Title: 5567821 (NADH dehydrogenase [ubiquinone] 1 beta subcomplex subunit 8, mitochondrial), Aedes aegypti

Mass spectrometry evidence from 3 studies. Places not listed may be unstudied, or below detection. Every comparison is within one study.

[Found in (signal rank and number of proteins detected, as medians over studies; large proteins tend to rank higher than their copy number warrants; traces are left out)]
- adult female: #190 of 450 (1 study)
- Aag-2 cells (Aedes aegypti with Chikungunya virus): #560 of 1300 (1 study)
- Aag-2 cells: #710 of 1400 (1 study)
- testis (Aedes aegypti with Wolbachia pipientis): #1100 of 2400 (1 study)